Oxylipins in arterial plasma of non-pregnant adult sheep

Arterial blood from non-pregnant ewes kept at low altitude was separated into plasma, and oxylipins were quantified by targeted UPLC-MS/MS. These animals are controls for a chronic high-altitude hypoxia model.

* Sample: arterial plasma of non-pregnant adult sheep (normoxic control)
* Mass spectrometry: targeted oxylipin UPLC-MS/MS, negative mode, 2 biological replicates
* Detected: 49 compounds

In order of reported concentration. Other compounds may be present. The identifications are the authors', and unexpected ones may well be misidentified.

17,18-DiHETE; 15,16-DiHODE; 13-HOTrE; 14,15-DiHETE; 15(16)-EpODE; 20-HETE; 13-HODE; 19,20-DiHDPA; 9-HODE; 9-KODE; 8,9-DiHETrE; 19(20)-EpDPE; 9,10-DiHOME; 9,10-DiHODE; 9-HOTrE; 14,15-DiHETrE; 12,13-DiHODE; 12,13-DiHOME; 11,12-DiHETrE; 9,10-Epoxystearic acid; 9(10)-EpODE; 13-KODE.
12(13)-Ep-9-KODE; 12(13)-EpOME; 17-HDoHE; 5-HETE; 14-HDoHE; 12(13)-EpODE; 5,6-DiHETrE; 8-HETE; 9(10)-EpOME; 11-HETE; 5-HEPE; 15-HEPE; 15-HETE; 12-HETE; TXB2; 14(15)-EpETrE; 9-HEPE; 12-HEPE; 15-keto-PGE2; 11(12)-EpETrE; 9-HETE; 4-HDoHE.
11(12)-EpETE; PGF2a: found in 1 of 2; PGE2; 15-deoxy-PGJ2; 5-KETE: found in 1 of 2.

17,18-DiHETE dominates, followed by alpha-linolenic acid metabolites such as 15,16-DiHODE and 13-HOTrE.